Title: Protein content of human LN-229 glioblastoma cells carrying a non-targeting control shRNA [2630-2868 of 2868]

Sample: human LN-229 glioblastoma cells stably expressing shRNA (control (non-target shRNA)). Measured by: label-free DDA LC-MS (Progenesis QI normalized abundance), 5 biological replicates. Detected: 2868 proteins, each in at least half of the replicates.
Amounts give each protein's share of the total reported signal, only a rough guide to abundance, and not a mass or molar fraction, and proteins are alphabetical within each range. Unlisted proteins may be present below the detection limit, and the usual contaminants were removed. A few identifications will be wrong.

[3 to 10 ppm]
Gene	Protein name
AAGAB	Alpha- and gamma-adaptin-binding protein p34
AASS	Alpha-aminoadipic semialdehyde synthase, mitochondrial
ABCB7	Iron-sulfur clusters transporter ABCB7, mitochondrial
ACTR10	Actin-related protein 10
AFAP1	Actin filament-associated protein 1
AGAP3	Arf-GAP with GTPase, ANK repeat and PH domain-containing protein 3
AHCTF1	Protein ELYS
AKAP8	A-kinase anchor protein 8
ALG1	Chitobiosyldiphosphodolichol beta-mannosyltransferase
APIP	Methylthioribulose-1-phosphate dehydratase
ARFGEF1	Brefeldin A-inhibited guanine nucleotide-exchange protein 1
ARFGEF2	Brefeldin A-inhibited guanine nucleotide-exchange protein 2
ARHGAP35	Rho GTPase-activating protein 35
ARHGEF11	Rho guanine nucleotide exchange factor 11
ATG5	Autophagy protein 5
ATP6V0A2	V-type proton ATPase 116 kDa subunit a 2
BIRC6	Dual E2 ubiquitin-conjugating enzyme/E3 ubiquitin-protein ligase BIRC6
BRD8	Bromodomain-containing protein 8
BTAF1	TATA-binding protein-associated factor 172
CAMK1	Calcium/calmodulin-dependent protein kinase type 1
CASP2	Caspase-2
CCNA2	Cyclin-A2
CD2BP2	CD2 antigen cytoplasmic tail-binding protein 2
CDC40	Pre-mRNA-processing factor 17
CDCA8	Borealin
CFAP298	Cilia- and flagella-associated protein 298
CHID1	Chitinase domain-containing protein 1
CHMP5	Charged multivesicular body protein 5
CIAO2B	Cytosolic iron-sulfur assembly component 2B
CLCC1	Chloride channel CLIC-like protein 1
CMBL	Carboxymethylenebutenolidase homolog
CPD	Carboxypeptidase D
CRELD2	Protein disulfide isomerase CRELD2
DIP2B/DIP2A	Disco-interacting protein 2 homolog B
DUS3L	tRNA-dihydrouridine(47) synthase [NAD(P)(+)]-like
EBP	3-beta-hydroxysteroid-Delta(8),Delta(7)-isomerase
EEF1E1	Eukaryotic translation elongation factor 1 epsilon-1
EFL1	Elongation factor-like GTPase 1
EIF4G3	Eukaryotic translation initiation factor 4 gamma 3
EMC10	ER membrane protein complex subunit 10
EML2	Echinoderm microtubule-associated protein-like 2
ENDOD1	Endonuclease domain-containing 1 protein
ERBB2	Receptor tyrosine-protein kinase erbB-2
EXOC8	Exocyst complex component 8
FAM20B	Glycosaminoglycan xylosylkinase
FAM91A1	Protein FAM91A1
FOXRED1	FAD-dependent oxidoreductase domain-containing protein 1
FTSJ1	tRNA (cytidine(32)/guanosine(34)-2'-O)-methyltransferase
GAA	Lysosomal alpha-glucosidase
GFM2	Ribosome-releasing factor 2, mitochondrial
GINS3	DNA replication complex GINS protein PSF3
GIT1	ARF GTPase-activating protein GIT1
GMPR2	GMP reductase 2
GNA13	Guanine nucleotide-binding protein subunit alpha-13
GOLGB1	Golgin subfamily B member 1
GRIPAP1	GRIP1-associated protein 1
GTF2H1	General transcription factor IIH subunit 1
GTPBP10	GTP-binding protein 10
H2AC4	Histone H2A type 1-B/E
HECTD1	E3 ubiquitin-protein ligase HECTD1
HYI	Putative hydroxypyruvate isomerase
INCENP	Inner centromere protein
ISYNA1	Inositol-3-phosphate synthase 1
KCMF1	E3 ubiquitin-protein ligase KCMF1
KCTD5	BTB/POZ domain-containing protein KCTD5
KRT18	Keratin, type I cytoskeletal 18
L2HGDH	L-2-hydroxyglutarate dehydrogenase, mitochondrial
LARP4B	La-related protein 4B
LRCH1/LRCH3	Leucine-rich repeat and calponin homology domain-containing protein 1
LSM14A	Protein LSM14 homolog A
MALSU1	Mitochondrial assembly of ribosomal large subunit protein 1
MAP1S	Microtubule-associated protein 1S
MED14	Mediator of RNA polymerase II transcription subunit 14
MED20	Mediator of RNA polymerase II transcription subunit 20
MINPP1	Multiple inositol polyphosphate phosphatase 1
MLH1	DNA mismatch repair protein Mlh1
MRC2	C-type mannose receptor 2
MT-ND4	NADH-ubiquinone oxidoreductase chain 4
MTIF2	Translation initiation factor IF-2, mitochondrial
MYO19	Unconventional myosin-XIX
MYO5A	Unconventional myosin-Va
NBN	Nibrin
NELFA	Negative elongation factor A
NELFE	Negative elongation factor E
NGFR	Tumor necrosis factor receptor superfamily member 16
NOL10	Nucleolar protein 10
NT5C	5'(3')-deoxyribonucleotidase, cytosolic type
NT5C2	Cytosolic purine 5'-nucleotidase
ORC2	Origin recognition complex subunit 2
OXSM	3-oxoacyl-[acyl-carrier-protein] synthase, mitochondrial
PAIP1	Polyadenylate-binding protein-interacting protein 1
PALS1	Protein PALS1
PDP1	[Pyruvate dehydrogenase [acetyl-transferring]]-phosphatase 1, mitochondrial
PIGK	GPI-anchor transamidase
PIP4K2C	Phosphatidylinositol 5-phosphate 4-kinase type-2 gamma
PITPNA	Phosphatidylinositol transfer protein alpha isoform
POGLUT2	Protein O-glucosyltransferase 2
POMK	Protein O-mannose kinase
PPP2CB	Serine/threonine-protein phosphatase 2A catalytic subunit beta isoform
PPP2R5E	Serine/threonine-protein phosphatase 2A 56 kDa regulatory subunit epsilon isoform
PPP4R3A	Serine/threonine-protein phosphatase 4 regulatory subunit 3A
PPP4R3B	Serine/threonine-protein phosphatase 4 regulatory subunit 3B
PRC1	Protein regulator of cytokinesis 1
PRCC	Proline-rich protein PRCC
PREPL	Prolyl endopeptidase-like
PRMT3/MTX3	Protein arginine N-methyltransferase 3
PRPSAP2	Phosphoribosyl pyrophosphate synthase-associated protein 2
PRTFDC1	Phosphoribosyltransferase domain-containing protein 1
PSMG3	Proteasome assembly chaperone 3
PTGR1	Prostaglandin reductase 1
PTK2	Focal adhesion kinase 1
PTMA	Prothymosin alpha
RAB3D	Ras-related protein Rab-3D
RAD18	E3 ubiquitin-protein ligase RAD18
RAD23A	UV excision repair protein RAD23 homolog A
RANBP6	Ran-binding protein 6
RANBP9	Ran-binding protein 9
RBM19	Probable RNA-binding protein 19
RBM28	RNA-binding protein 28
RBM5	RNA-binding protein 5
REPS1	RalBP1-associated Eps domain-containing protein 1
RMC1	Regulator of MON1-CCZ1 complex
RNF213	E3 ubiquitin-protein ligase RNF213
SCPEP1	Retinoid-inducible serine carboxypeptidase
SGPL1	Sphingosine-1-phosphate lyase 1
SMARCAD1	SWI/SNF-related matrix-associated actin-dependent regulator of chromatin subfamily A containing DEAD/H box 1
SMG9	Nonsense-mediated mRNA decay factor SMG9
SNX4	Sorting nexin-4
SPTLC2	Serine palmitoyltransferase 2
SRGAP2	SLIT-ROBO Rho GTPase-activating protein 2
STX6	Syntaxin-6
SUGP1	SURP and G-patch domain-containing protein 1
SUN1	SUN domain-containing protein 1
SVIL	Supervillin
TAB1	TGF-beta-activated kinase 1 and MAP3K7-binding protein 1
TBP	TATA-box-binding protein
TELO2	Telomere length regulation protein TEL2 homolog
TGOLN2	Trans-Golgi network integral membrane protein 2
TNFAIP8	Tumor necrosis factor alpha-induced protein 8
TNKS1BP1	182 kDa tankyrase-1-binding protein
TOR1B	Torsin-1B
TRIM56	E3 ubiquitin-protein ligase TRIM56
TRIO	Triple functional domain protein
TSSC4	U5 small nuclear ribonucleoprotein TSSC4
TTC1	Tetratricopeptide repeat protein 1
UACA	Uveal autoantigen with coiled-coil domains and ankyrin repeats
UBA5	Ubiquitin-like modifier-activating enzyme 5
UBR5	E3 ubiquitin-protein ligase UBR5
USP8	Ubiquitin carboxyl-terminal hydrolase 8
UTP20	Small subunit processome component 20 homolog
UTP3	Something about silencing protein 10
VAC14	Protein VAC14 homolog
VPS11	Vacuolar protein sorting-associated protein 11 homolog
VPS33A	Vacuolar protein sorting-associated protein 33A
VPS51	Vacuolar protein sorting-associated protein 51 homolog
VPS53	Vacuolar protein sorting-associated protein 53 homolog
WAPL	Wings apart-like protein homolog
WASHC2C	WASH complex subunit 2C
WASL	Actin nucleation-promoting factor WASL
WDR46	WD repeat-containing protein 46
WFS1	Wolframin
WRNIP1	ATPase WRNIP1
WTAP	Pre-mRNA-splicing regulator WTAP
XRCC4	DNA repair protein XRCC4
YIPF6	Protein YIPF6
ZC3H13	Zinc finger CCCH domain-containing protein 13
ZC3H4	Zinc finger CCCH domain-containing protein 4
ZNF638	Zinc finger protein 638

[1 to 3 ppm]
Gene	Name
ANKFY1	Rabankyrin-5
ANKRD52	Serine/threonine-protein phosphatase 6 regulatory ankyrin repeat subunit C
APOOL	MICOS complex subunit MIC27
APP	Amyloid-beta precursor protein
ARAP3	Arf-GAP with Rho-GAP domain, ANK repeat and PH domain-containing protein 3
ARHGAP5	Rho GTPase-activating protein 5
ARMT1	Damage-control phosphatase ARMT1
ASCC2	Activating signal cointegrator 1 complex subunit 2
ASCC3	Activating signal cointegrator 1 complex subunit 3
ATXN2	Ataxin-2
CAMSAP2	Calmodulin-regulated spectrin-associated protein 2
CASP6	Caspase-6
CORO1A	Coronin-1A
CSNK1D	Casein kinase I isoform delta
CTNNAL1	Alpha-catulin
DHX40	Probable ATP-dependent RNA helicase DHX40
DNAJC10	DnaJ homolog subfamily C member 10
ECSIT	Evolutionarily conserved signaling intermediate in Toll pathway, mitochondrial
EED	Polycomb protein EED
FMNL3	Formin-like protein 3
GADD45GIP1	Large ribosomal subunit protein mL64
GFUS	GDP-L-fucose synthase
GGT7	Glutathione hydrolase 7
GIT2	ARF GTPase-activating protein GIT2
INPP5F	Phosphatidylinositide phosphatase SAC2
KDM5D	Lysine-specific demethylase 5D
KIFAP3	Kinesin-associated protein 3
LCN2	Neutrophil gelatinase-associated lipocalin
LGMN	Legumain
MAP2K3	Dual specificity mitogen-activated protein kinase kinase 3
MECR	Enoyl-[acyl-carrier-protein] reductase, mitochondrial
MED23	Mediator of RNA polymerase II transcription subunit 23
MEN1	Menin
MPHOSPH8	M-phase phosphoprotein 8
MYO6	Unconventional myosin-VI
NAA11	N-alpha-acetyltransferase 11
NHERF2	Na(+)/H(+) exchange regulatory cofactor NHE-RF2
NOM1	Nucleolar MIF4G domain-containing protein 1
PLA2G4A	Cytosolic phospholipase A2
PPP4R1	Serine/threonine-protein phosphatase 4 regulatory subunit 1
PREX1	Phosphatidylinositol 3,4,5-trisphosphate-dependent Rac exchanger 1 protein
PRIM2	DNA primase large subunit
PRKD1/PRKD3	Serine/threonine-protein kinase D1
PRP4K	Serine/threonine-protein kinase PRP4 homolog
PXMP2	Peroxisomal membrane protein 2
RASAL2	Ras GTPase-activating protein nGAP
RUSF1	RUS family member 1
SAR1B	Small COPII coat GTPase SAR1B
SLC12A4	Solute carrier family 12 member 4
SLC12A9	Solute carrier family 12 member 9
SMARCA4	SWI/SNF-related matrix-associated actin-dependent regulator of chromatin subfamily A member 4
SMTN	Smoothelin
SPG21	Maspardin
SPIN1	Spindlin-1
ST3GAL4	CMP-N-acetylneuraminate-beta-galactosamide-alpha-2,3-sialyltransferase 4
TFB1M	Dimethyladenosine transferase 1, mitochondrial
TIA1	Cytotoxic granule associated RNA binding protein TIA1
TIMMDC1	Complex I assembly factor TIMMDC1, mitochondrial
TRIM26	Tripartite motif-containing protein 26
TRMT1L	tRNA (guanine(27)-N(2))-dimethyltransferase
UFL1	E3 UFM1-protein ligase 1
WDR73	Integrator complex assembly factor WDR73
ZC3H7A	Zinc finger CCCH domain-containing protein 7A

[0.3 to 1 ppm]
Gene name	Description
DSP	Desmoplakin
LRRC1	Leucine-rich repeat-containing protein 1
MYD88	Myeloid differentiation primary response protein MyD88
NOL8	Nucleolar protein 8
ORC1	Origin recognition complex subunit 1
PI4KA	Phosphatidylinositol 4-kinase alpha
SETD3	Actin-histidine N-methyltransferase

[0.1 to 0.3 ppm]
Gene	Protein name
FABP5	Fatty acid-binding protein 5